## Protein abundance in human K562 leukemia cells (empty-vector control) (rows 1–350 of 2803)

K562 is a human chronic myeloid leukemia cell line from a patient in blast crisis. It carries the BCR-ABL1 fusion kinase and has erythroid features. These cells carried an empty CRISPR vector and serve as the control for HSP90 isoform knockouts. Whole-cell lysates were measured by label-free mass spectrometry.

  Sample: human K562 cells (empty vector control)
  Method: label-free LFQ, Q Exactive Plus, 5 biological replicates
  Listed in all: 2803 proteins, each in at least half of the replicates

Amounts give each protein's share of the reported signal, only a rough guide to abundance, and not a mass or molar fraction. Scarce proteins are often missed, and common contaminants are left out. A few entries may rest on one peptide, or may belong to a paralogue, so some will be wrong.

1. HSP90AB1 – Heat shock protein HSP 90-beta | 57000 ppm
2. H2BC21/H2BC3/H2BC17/… – Histone H2B type 2-E | 31000 ppm
3. ACTG1 – Actin, cytoplasmic 2 | 30000 ppm
4. HSP90B1/HSP90B2P – Endoplasmin | 18000 ppm
5. H2AC18/H2AC20 – Histone H2A type 2-A | 16000 ppm
6. EEF1A1/EEF1A1P5 – Elongation factor 1-alpha 1 | 15000 ppm
7. ACTC1/ACTG2/ACTA2/… – Actin, alpha cardiac muscle 1 | 13000 ppm
8. TUBB – Tubulin beta chain | 13000 ppm
9. ENO1 – Alpha-enolase | 11000 ppm
10. TUBA1B – Tubulin alpha-1B chain | 8200 ppm
11. GAPDH/GAPDHS – Glyceraldehyde-3-phosphate dehydrogenase | 8000 ppm
12. HSPD1 – 60 kDa heat shock protein, mitochondrial | 8000 ppm
13. H4C1 – Histone H4 | 7500 ppm
14. NPM1 – Nucleophosmin | 7300 ppm
15. GSTP1 – Glutathione S-transferase P | 7000 ppm
16. PGK1 – Phosphoglycerate kinase 1 | 6700 ppm
17. TUBB4B – Tubulin beta-4B chain | 6500 ppm
18. VIM/PRPH/INA – Vimentin | 6300 ppm
19. HSPA8/HSPA2 – Heat shock cognate 71 kDa protein | 6100 ppm
20. PTMA – Prothymosin alpha | 5900 ppm
21. PRDX1 – Peroxiredoxin-1 | 5700 ppm
22. ALDOA – Fructose-bisphosphate aldolase A | 5700 ppm
23. RANBP1/PKIB – Ran-specific GTPase-activating protein | 5500 ppm
24. PPIA/PPIAL4F/PPIAL4C/… – Peptidyl-prolyl cis-trans isomerase A | 5400 ppm
25. H2BC14/H2BC15/H2BC9/… – Histone H2B type 1-M | 5400 ppm
26. HNRNPA2B1 – Heterogeneous nuclear ribonucleoproteins A2/B1 | 5300 ppm
27. NME2/NME2P1 – Nucleoside diphosphate kinase B | 4800 ppm
28. CFL1 – Cofilin-1 | 4600 ppm
29. PFN1 – Profilin-1 | 4500 ppm
30. RPS27A/UBC – Ubiquitin-ribosomal protein eS31 fusion protein | 4300 ppm
31. MDH2 – Malate dehydrogenase, mitochondrial | 4200 ppm
32. HSPA9 – Stress-70 protein, mitochondrial | 4200 ppm
33. H3-3A/H3-4/H3-5 – Histone H3.3 | 4000 ppm
34. HNRNPA1/HNRNPA1L2 – Heterogeneous nuclear ribonucleoprotein A1 | 4000 ppm
35. H2AC14/H2AC12/H2AC7/… – Histone H2A type 1-J | 4000 ppm
36. RPLP2 – Large ribosomal subunit protein P2 | 3900 ppm
37. NCL – Nucleolin | 3700 ppm
38. YWHAE – 14-3-3 protein epsilon | 3700 ppm
39. PKM – Pyruvate kinase PKM | 3600 ppm
40. TPI1 – Triosephosphate isomerase | 3600 ppm
41. ATP5F1B – ATP synthase F(1) complex subunit beta, mitochondrial | 3500 ppm
42. EEF1B2 – Elongation factor 1-beta | 3500 ppm
43. HSPE1 – 10 kDa heat shock protein, mitochondrial | 3300 ppm
44. RAN – GTP-binding nuclear protein Ran | 3200 ppm
45. CLIC1 – Chloride intracellular channel protein 1 | 3100 ppm
46. RACK1 – Small ribosomal subunit protein RACK1 | 3000 ppm
47. UBE2L3/UBE2L5 – Ubiquitin-conjugating enzyme E2 L3 | 2900 ppm
48. HNRNPCL2 – Heterogeneous nuclear ribonucleoprotein C-like 2 | 2900 ppm
49. HNRNPD – Heterogeneous nuclear ribonucleoprotein D0 | 2800 ppm
50. ANXA1 – Annexin A1 | 2800 ppm
51. ATP5F1A – ATP synthase F(1) complex subunit alpha, mitochondrial | 2800 ppm
52. HNRNPK – Heterogeneous nuclear ribonucleoprotein K | 2800 ppm
53. C1QBP – Complement component 1 Q subcomponent-binding protein, mitochondrial | 2700 ppm
54. WARS1 – Tryptophan--tRNA ligase, cytoplasmic | 2600 ppm
55. TALDO1 – Transaldolase | 2600 ppm
56. HNRNPU – Heterogeneous nuclear ribonucleoprotein U | 2600 ppm
57. LDHA – L-lactate dehydrogenase A chain | 2600 ppm
58. LDHB – L-lactate dehydrogenase B chain | 2500 ppm
59. SET/SETSIP – Protein SET | 2500 ppm
60. HSPA5 – Endoplasmic reticulum chaperone BiP | 2500 ppm
61. CCT3 – T-complex protein 1 subunit gamma | 2400 ppm
62. ZFR – Zinc finger RNA-binding protein | 2400 ppm
63. TUFM – Elongation factor Tu, mitochondrial | 2300 ppm
64. HNRNPH1 – Heterogeneous nuclear ribonucleoprotein H | 2200 ppm
65. CALR – Calreticulin | 2200 ppm
66. HSPB1 – Heat shock protein beta-1 | 2200 ppm
67. EIF4A1 – Eukaryotic initiation factor 4A-I | 2100 ppm
68. CACYBP – Calcyclin-binding protein | 2100 ppm
69. PRDX6 – Peroxiredoxin-6 | 2100 ppm
70. PA2G4 – Proliferation-associated protein 2G4 | 2100 ppm
71. EEF1D – Elongation factor 1-delta | 2100 ppm
72. RPLP0/RPLP0P6 – Large ribosomal subunit protein uL10 | 2100 ppm
73. SFPQ – Splicing factor, proline- and glutamine-rich | 2100 ppm
74. YWHAZ – 14-3-3 protein zeta/delta | 2100 ppm
75. HSP90AA1/HSP90AA2P/HSP90AA5P – Heat shock protein HSP 90-alpha | 2000 ppm
76. HNRNPL – Heterogeneous nuclear ribonucleoprotein L | 1900 ppm
77. RPSA – Small ribosomal subunit protein uS2 | 1900 ppm
78. PARK7 – Parkinson disease protein 7 | 1900 ppm
79. RPLP1 – Large ribosomal subunit protein P1 | 1900 ppm
80. HNRNPAB – Heterogeneous nuclear ribonucleoprotein A/B | 1900 ppm
81. CCT8 – T-complex protein 1 subunit theta | 1800 ppm
82. SRSF3 – Serine/arginine-rich splicing factor 3 | 1800 ppm
83. HSP90AB2P – Putative heat shock protein HSP 90-beta 2 | 1800 ppm
84. PEBP1 – Phosphatidylethanolamine-binding protein 1 | 1700 ppm
85. PTBP1 – Polypyrimidine tract-binding protein 1 | 1700 ppm
86. HNRNPM – Heterogeneous nuclear ribonucleoprotein M | 1700 ppm
87. ALDOC – Fructose-bisphosphate aldolase C | 1700 ppm
88. PDIA6 – Protein disulfide-isomerase A6 | 1700 ppm
89. EEF1G – Elongation factor 1-gamma | 1700 ppm
90. SOD1 – Superoxide dismutase [Cu-Zn] | 1700 ppm
91. ANP32B – Acidic leucine-rich nuclear phosphoprotein 32 family member B | 1600 ppm
92. FSCN1 – Fascin | 1600 ppm
93. EEF2 – Elongation factor 2 | 1600 ppm
94. PPP2R1A – Serine/threonine-protein phosphatase 2A 65 kDa regulatory subunit A alpha isoform | 1600 ppm
95. CANX – Calnexin | 1600 ppm
96. STMN1 – Stathmin | 1600 ppm
97. TCP1 – T-complex protein 1 subunit alpha | 1500 ppm
98. MSN – Moesin | 1500 ppm
99. YWHAG – 14-3-3 protein gamma | 1500 ppm
100. SYNCRIP – Heterogeneous nuclear ribonucleoprotein Q | 1500 ppm
101. HSPA1B/HSPA1A – Heat shock 70 kDa protein 1B | 1500 ppm
102. STIP1 – Stress-induced-phosphoprotein 1 | 1500 ppm
103. CCT2 – T-complex protein 1 subunit beta | 1400 ppm
104. VDAC1 – Non-selective voltage-gated ion channel VDAC1 | 1400 ppm
105. NAP1L1 – Nucleosome assembly protein 1-like 1 | 1400 ppm
106. HNRNPA3 – Heterogeneous nuclear ribonucleoprotein A3 | 1400 ppm
107. HNRNPR – Heterogeneous nuclear ribonucleoprotein R | 1400 ppm
108. HNRNPF – Heterogeneous nuclear ribonucleoprotein F | 1400 ppm
109. YBX1/YBX2 – Y-box-binding protein 1 | 1400 ppm
110. CKB/CKM – Creatine kinase B-type | 1400 ppm
111. LCP1/PLS3 – Plastin-2 | 1400 ppm
112. EIF5A/EIF5AL1/EIF5A2 – Eukaryotic translation initiation factor 5A-1 | 1300 ppm
113. KRT18/KRT35 – Keratin, type I cytoskeletal 18 | 1300 ppm
114. SUB1 – Activated RNA polymerase II transcriptional coactivator p15 | 1300 ppm
115. RPL12 – Large ribosomal subunit protein uL11 | 1300 ppm
116. CCT6A – T-complex protein 1 subunit zeta | 1300 ppm
117. FH – Fumarate hydratase, mitochondrial | 1300 ppm
118. TKT – Transketolase | 1300 ppm
119. PSMA5 – Proteasome subunit alpha type-5 | 1200 ppm
120. PGAM1/PGAM2/PGAM4 – Phosphoglycerate mutase 1 | 1200 ppm
121. RPS20 – Small ribosomal subunit protein uS10 | 1200 ppm
122. CSE1L – Exportin-2 | 1200 ppm
123. CLTC/CLTCL1 – Clathrin heavy chain 1 | 1200 ppm
124. LMNB1 – Lamin-B1 | 1200 ppm
125. RPS7 – Small ribosomal subunit protein eS7 | 1200 ppm
126. RPL11 – Large ribosomal subunit protein uL5 | 1200 ppm
127. XRCC5 – X-ray repair cross-complementing protein 5 | 1200 ppm
128. PHB1 – Prohibitin 1 | 1200 ppm
129. ACTN4 – Alpha-actinin-4 | 1200 ppm
130. RBMX/RBMXL2/RBMXL3 – RNA-binding motif protein, X chromosome | 1200 ppm
131. RPS3 – Small ribosomal subunit protein uS3 | 1200 ppm
132. DHX9 – ATP-dependent RNA helicase A | 1200 ppm
133. PHB2 – Prohibitin-2 | 1200 ppm
134. SUMO2 – Small ubiquitin-related modifier 2 | 1200 ppm
135. DDX17 – Probable ATP-dependent RNA helicase DDX17 | 1100 ppm
136. DLD – Dihydrolipoyl dehydrogenase, mitochondrial | 1100 ppm
137. TXN – Thioredoxin | 1100 ppm
138. PAICS – Bifunctional phosphoribosylaminoimidazole carboxylase/phosphoribosylaminoimidazole succinocarboxamide synthetase | 1100 ppm
139. SLC25A5/SLC25A31 – ADP/ATP translocase 2 | 1100 ppm
140. PGD – 6-phosphogluconate dehydrogenase, decarboxylating | 1100 ppm
141. CAP1 – Adenylyl cyclase-associated protein 1 | 1100 ppm
142. PPIB – Peptidyl-prolyl cis-trans isomerase B | 1100 ppm
143. RPS28 – Small ribosomal subunit protein eS28 | 1100 ppm
144. CCT4 – T-complex protein 1 subunit delta | 1100 ppm
145. DDX39B – Spliceosome RNA helicase DDX39B | 1100 ppm
146. PDIA3 – Protein disulfide-isomerase A3 | 1100 ppm
147. ACTB – Actin, cytoplasmic 1 | 1100 ppm
148. DARS1 – Aspartate--tRNA ligase, cytoplasmic | 1100 ppm
149. SRSF1 – Serine/arginine-rich splicing factor 1 | 1000 ppm
150. SHMT2 – Serine hydroxymethyltransferase, mitochondrial | 1000 ppm
151. RPL22 – Large ribosomal subunit protein eL22 | 1000 ppm
152. HNRNPA0 – Heterogeneous nuclear ribonucleoprotein A0 | 1000 ppm
153. SRSF7 – Serine/arginine-rich splicing factor 7 | 1000 ppm
154. RAB1A/RAB15 – Ras-related protein Rab-1A | 1000 ppm
155. SNRPD2 – Small nuclear ribonucleoprotein Sm D2 | 1000 ppm
156. RPL23A – Large ribosomal subunit protein uL23 | 1000 ppm
157. AK2 – Adenylate kinase 2, mitochondrial | 1000 ppm
158. PRDX2 – Peroxiredoxin-2 | 1000 ppm
159. FUS – RNA-binding protein FUS | 1000 ppm
160. TPM3 – Tropomyosin 3 | 1000 ppm
161. IQGAP1 – Ras GTPase-activating-like protein IQGAP1 | 1000 ppm
162. HMGB1/HMGB1P1 – High mobility group protein B1 | 990 ppm
163. YARS1 – Tyrosine--tRNA ligase, cytoplasmic | 980 ppm
164. H2AZ2/H2AZ1 – Histone H2A.V | 980 ppm
165. PHGDH – D-3-phosphoglycerate dehydrogenase | 980 ppm
166. ANXA2/ANXA2P2 – Annexin A2 | 980 ppm
167. PCBP1 – Poly(rC)-binding protein 1 | 970 ppm
168. AHCY – Adenosylhomocysteinase | 970 ppm
169. VDAC2 – Non-selective voltage-gated ion channel VDAC2 | 960 ppm
170. GDI2 – Rab GDP dissociation inhibitor beta | 960 ppm
171. RAB6A – Ras-related protein Rab-6A | 960 ppm
172. RPL27A – Large ribosomal subunit protein uL15 | 960 ppm
173. VCP – Transitional endoplasmic reticulum ATPase | 950 ppm
174. PPA1 – Inorganic pyrophosphatase | 950 ppm
175. RBBP4 – Histone-binding protein RBBP4 | 940 ppm
176. CAPZA1 – F-actin-capping protein subunit alpha-1 | 940 ppm
177. CCT5 – T-complex protein 1 subunit epsilon | 940 ppm
178. CCT7 – T-complex protein 1 subunit eta | 930 ppm
179. PCBP2 – Poly(rC)-binding protein 2 | 920 ppm
180. AIFM1 – Apoptosis-inducing factor 1, mitochondrial | 920 ppm
181. KPNB1 – Importin subunit beta-1 | 920 ppm
182. HMGN2 – Non-histone chromosomal protein HMG-17 | 900 ppm
183. TRAP1 – Heat shock protein 75 kDa, mitochondrial | 900 ppm
184. GOT2 – Aspartate aminotransferase, mitochondrial | 890 ppm
185. ERP29 – Endoplasmic reticulum resident protein 29 | 890 ppm
186. SRSF2 – Serine/arginine-rich splicing factor 2 | 890 ppm
187. ETFA – Electron transfer flavoprotein subunit alpha, mitochondrial | 890 ppm
188. RPL4 – Large ribosomal subunit protein uL4 | 880 ppm
189. RPS18 – Small ribosomal subunit protein uS13 | 880 ppm
190. GSTO1 – Glutathione S-transferase omega-1 | 880 ppm
191. RUVBL1 – RuvB-like 1 | 870 ppm
192. SSBP1 – Single-stranded DNA-binding protein, mitochondrial | 870 ppm
193. CS – Citrate synthase, mitochondrial | 870 ppm
194. SLC3A2 – Amino acid transporter heavy chain SLC3A2 | 860 ppm
195. IGF2BP1 – Insulin-like growth factor 2 mRNA-binding protein 1 | 860 ppm
196. NASP – Nuclear autoantigenic sperm protein | 850 ppm
197. SNRPD3 – Small nuclear ribonucleoprotein Sm D3 | 850 ppm
198. ATP5PD – ATP synthase peripheral stalk subunit d, mitochondrial | 850 ppm
199. SSB – Lupus La protein | 850 ppm
200. SERPINH1 – Serpin H1 | 840 ppm
201. NACA/NACA4P – Nascent polypeptide-associated complex subunit alpha | 830 ppm
202. RPS2 – Small ribosomal subunit protein uS5 | 820 ppm
203. ILF2 – Interleukin enhancer-binding factor 2 | 820 ppm
204. APRT – Adenine phosphoribosyltransferase | 820 ppm
205. ANP32A/ANP32CP – Acidic leucine-rich nuclear phosphoprotein 32 family member A | 820 ppm
206. XRCC6 – X-ray repair cross-complementing protein 6 | 800 ppm
207. RPS10 | 800 ppm
208. PSMD1 – 26S proteasome non-ATPase regulatory subunit 1 | 800 ppm
209. P4HB – Protein disulfide-isomerase | 790 ppm
210. HINT1 – Adenosine 5'-monophosphoramidase HINT1 | 790 ppm
211. RPS14 – Small ribosomal subunit protein uS11 | 780 ppm
212. RPL5 – Large ribosomal subunit protein uL18 | 780 ppm
213. NUDC – Nuclear migration protein nudC | 770 ppm
214. SARS1 – Serine--tRNA ligase, cytoplasmic | 770 ppm
215. SRSF6 – Serine/arginine-rich splicing factor 6 | 770 ppm
216. ST13/ST13P4/ST13P5 – Hsc70-interacting protein | 760 ppm
217. TARS1/TARS3 – Threonine--tRNA ligase 1, cytoplasmic | 760 ppm
218. RPS25 – Small ribosomal subunit protein eS25 | 760 ppm
219. LRPPRC – Leucine-rich PPR motif-containing protein, mitochondrial | 760 ppm
220. RPL3/RPL3L – Large ribosomal subunit protein uL3 | 760 ppm
221. NONO – Non-POU domain-containing octamer-binding protein | 750 ppm
222. PSMA6 – Proteasome subunit alpha type-6 | 750 ppm
223. CEP170/CEP170P1 – Centrosomal protein of 170 kDa | 740 ppm
224. ARHGDIA – Rho GDP-dissociation inhibitor 1 | 740 ppm
225. ARHGDIB – Rho GDP-dissociation inhibitor 2 | 740 ppm
226. MDH1 – Malate dehydrogenase, cytoplasmic | 740 ppm
227. XPO1 – Exportin-1 | 740 ppm
228. GANAB – Neutral alpha-glucosidase AB | 730 ppm
229. CYCS – Cytochrome c | 730 ppm
230. CRKL – Crk-like protein | 730 ppm
231. KHDRBS1/KHDRBS3/KHDRBS2 – KH domain-containing, RNA-binding, signal transduction-associated protein 1 | 730 ppm
232. TRIM28 – Transcription intermediary factor 1-beta | 720 ppm
233. ASNS – Asparagine synthetase [glutamine-hydrolyzing] | 720 ppm
234. RPS8 – Small ribosomal subunit protein eS8 | 710 ppm
235. PSME3 – Proteasome activator complex subunit 3 | 710 ppm
236. MARS1 – Methionine--tRNA ligase, cytoplasmic | 710 ppm
237. SLC25A3 – Solute carrier family 25 member 3 | 710 ppm
238. SNRPD1 – Small nuclear ribonucleoprotein Sm D1 | 710 ppm
239. EPRS1 – Bifunctional glutamate/proline--tRNA ligase | 700 ppm
240. ADH5 – Alcohol dehydrogenase class-3 | 700 ppm
241. RPL23 – Large ribosomal subunit protein uL14 | 700 ppm
242. SAFB – Scaffold attachment factor B1 | 700 ppm
243. CA8 – Carbonic anhydrase-related protein | 700 ppm
244. YWHAB – 14-3-3 protein beta/alpha | 700 ppm
245. ANXA6 – Annexin A6 | 700 ppm
246. SNRPE – Small nuclear ribonucleoprotein E | 690 ppm
247. LAMP2 – Lysosome-associated membrane glycoprotein 2 | 690 ppm
248. PSMA7/PSMA8 – Proteasome subunit alpha type-7 | 690 ppm
249. NME1 – Nucleoside diphosphate kinase A | 690 ppm
250. ATIC – Bifunctional purine biosynthesis protein ATIC | 690 ppm
251. ETFB – Electron transfer flavoprotein subunit beta | 690 ppm
252. PDIA4 – Protein disulfide-isomerase A4 | 690 ppm
253. IMPDH2 – Inosine-5'-monophosphate dehydrogenase 2 | 680 ppm
254. MATR3 – Matrin-3 | 680 ppm
255. RPS26/RPS26P11 – Small ribosomal subunit protein eS26 | 680 ppm
256. NARS1 – Asparagine--tRNA ligase, cytoplasmic | 670 ppm
257. HADHA – Trifunctional enzyme subunit alpha, mitochondrial | 670 ppm
258. ELAVL1 – ELAV-like protein 1 | 670 ppm
259. SERPINB6 – Serpin B6 | 670 ppm
260. UROD – Uroporphyrinogen decarboxylase | 670 ppm
261. MYH9/ACIN1 – Myosin-9 | 660 ppm
262. SRP14 – Signal recognition particle 14 kDa protein | 660 ppm
263. PRDX5 – Peroxiredoxin-5, mitochondrial | 650 ppm
264. FKBP1A – Peptidyl-prolyl cis-trans isomerase FKBP1A | 650 ppm
265. IMMT – MICOS complex subunit MIC60 | 640 ppm
266. HDGF – Hepatoma-derived growth factor | 640 ppm
267. AARS1 – Alanine--tRNA ligase, cytoplasmic | 630 ppm
268. DDX5 – Probable ATP-dependent RNA helicase DDX5 | 630 ppm
269. MCM7 – DNA replication licensing factor MCM7 | 620 ppm
270. FASN – Fatty acid synthase | 620 ppm
271. GPI – Glucose-6-phosphate isomerase | 620 ppm
272. ATAD3A – ATPase family AAA domain-containing protein 3A | 620 ppm
273. LONP1 – Lon protease homolog, mitochondrial | 620 ppm
274. PRKCSH – Glucosidase 2 subunit beta | 610 ppm
275. RPL15 – Large ribosomal subunit protein eL15 | 610 ppm
276. SNRPA – U1 small nuclear ribonucleoprotein A | 610 ppm
277. EIF4H – Eukaryotic translation initiation factor 4H | 610 ppm
278. RPL13A/RPL13AP3 – Large ribosomal subunit protein uL13 | 610 ppm
279. UBA1 – Ubiquitin-like modifier-activating enzyme 1 | 610 ppm
280. BLVRB – Flavin reductase (NADPH) | 600 ppm
281. GART – Trifunctional purine biosynthetic protein adenosine-3 | 600 ppm
282. ATP5PO – ATP synthase peripheral stalk subunit OSCP, mitochondrial | 600 ppm
283. SERBP1 – SERPINE1 mRNA-binding protein 1 | 600 ppm
284. HMGA1 – High mobility group protein HMG-I/HMG-Y | 600 ppm
285. HSPA4 – Heat shock 70 kDa protein 4 | 600 ppm
286. PSMD11 – 26S proteasome non-ATPase regulatory subunit 11 | 600 ppm
287. MCM2 – DNA replication licensing factor MCM2 | 590 ppm
288. RPS3A – Small ribosomal subunit protein eS1 | 590 ppm
289. PABPC1/PABPC3 – Polyadenylate-binding protein 1 | 590 ppm
290. AIMP1 – Aminoacyl tRNA synthase complex-interacting multifunctional protein 1 | 590 ppm
291. ILF3 – Interleukin enhancer-binding factor 3 | 590 ppm
292. RPL7 – Large ribosomal subunit protein uL30 | 590 ppm
293. EPB41 – Protein 4.1 | 590 ppm
294. TMPO – Lamina-associated polypeptide 2, isoform alpha | 590 ppm
295. RPS15 – Small ribosomal subunit protein uS19 | 580 ppm
296. SND1 – Staphylococcal nuclease domain-containing protein 1 | 580 ppm
297. PDCD6IP – Programmed cell death 6-interacting protein | 580 ppm
298. DLAT – Dihydrolipoyllysine-residue acetyltransferase component of pyruvate dehydrogenase complex, mitochondrial | 570 ppm
299. PRDX3 – Thioredoxin-dependent peroxide reductase, mitochondrial | 570 ppm
300. YWHAQ – 14-3-3 protein theta | 570 ppm
301. HNRNPH3 – Heterogeneous nuclear ribonucleoprotein H3 | 570 ppm
302. DUT – Deoxyuridine 5'-triphosphate nucleotidohydrolase, mitochondrial | 570 ppm
303. CNDP2 – Cytosolic non-specific dipeptidase | 570 ppm
304. LRRC59 – Leucine-rich repeat-containing protein 59 | 570 ppm
305. TXNDC5 – Thioredoxin domain-containing protein 5 | 570 ppm
306. CDC37 – Hsp90 co-chaperone Cdc37 | 570 ppm
307. TXNL1 – Thioredoxin-like protein 1 | 570 ppm
308. LMNA – Prelamin-A/C | 560 ppm
309. RTN4 – Reticulon-4 | 560 ppm
310. PRDX4 – Peroxiredoxin-4 | 560 ppm
311. MCM5 – DNA replication licensing factor MCM5 | 560 ppm
312. ACLY – ATP-citrate synthase | 560 ppm
313. UBE2N/UBE2NL – Ubiquitin-conjugating enzyme E2 N | 560 ppm
314. DDX6 – Probable ATP-dependent RNA helicase DDX6 | 560 ppm
315. U2AF2 – Splicing factor U2AF 65 kDa subunit | 550 ppm
316. RPS15A – Small ribosomal subunit protein uS8 | 550 ppm
317. RPS5 – Small ribosomal subunit protein uS7 | 550 ppm
318. MAPRE1 – Microtubule-associated protein RP/EB family member 1 | 550 ppm
319. HYOU1 – Hypoxia up-regulated protein 1 | 550 ppm
320. NANS – N-acetylneuraminate-9-phosphate synthase | 540 ppm
321. PSMD13 – 26S proteasome non-ATPase regulatory subunit 13 | 540 ppm
322. PUF60 – Poly(U)-binding-splicing factor PUF60 | 540 ppm
323. MAGOHB – Protein mago nashi homolog 2 | 540 ppm
324. RCC2 – Protein RCC2 | 540 ppm
325. BSG – Basigin | 530 ppm
326. PSMA4 – Proteasome subunit alpha type-4 | 530 ppm
327. HSD17B10 – 3-hydroxyacyl-CoA dehydrogenase type-2 | 530 ppm
328. RAP1B/RAP1BL – Ras-related protein Rap-1b | 530 ppm
329. COMT – Catechol O-methyltransferase | 520 ppm
330. MAGEA4/MAGEA8/MAGEA10/… – Melanoma-associated antigen 4 | 520 ppm
331. PSMA1 – Proteasome subunit alpha type-1 | 520 ppm
332. RPS19 – Small ribosomal subunit protein eS19 | 510 ppm
333. ANXA5 – Annexin A5 | 510 ppm
334. RBM8A – RNA-binding protein 8A | 510 ppm
335. EIF4A3 – Eukaryotic initiation factor 4A-III | 510 ppm
336. RPS4X/RPS4Y2/RPS4Y1 – Small ribosomal subunit protein eS4, X isoform | 510 ppm
337. PRPF19 – Pre-mRNA-processing factor 19 | 510 ppm
338. PSMC6 – 26S proteasome regulatory subunit 10B | 500 ppm
339. TSN – Translin | 500 ppm
340. VDAC3 – Non-selective voltage-gated ion channel VDAC3 | 500 ppm
341. PSMC5 – 26S proteasome regulatory subunit 8 | 500 ppm
342. KHSRP – Far upstream element-binding protein 2 | 500 ppm
343. EIF2S3/EIF2S3B – Eukaryotic translation initiation factor 2 subunit 3 | 500 ppm
344. RPS12 – Small ribosomal subunit protein eS12 | 490 ppm
345. IARS1 – Isoleucine--tRNA ligase, cytoplasmic | 490 ppm
346. PSMC4 – 26S proteasome regulatory subunit 6B | 490 ppm
347. HADHB – Trifunctional enzyme subunit beta, mitochondrial | 490 ppm
348. CBX3 – Chromobox protein homolog 3 | 490 ppm
349. KARS1 – Lysine--tRNA ligase | 490 ppm
350. MCM3 – DNA replication licensing factor MCM3 | 490 ppm

HSP90β ranks first, above histones, actin and elongation factor 1-alpha. This fits the very high expression of cytosolic HSP90 in cancer cells. Glycolytic enzymes (enolase, GAPDH, phosphoglycerate kinase, aldolase) and chaperones such as HSP60 and HSC70 are also near the top, as expected for a fast-growing leukemia line.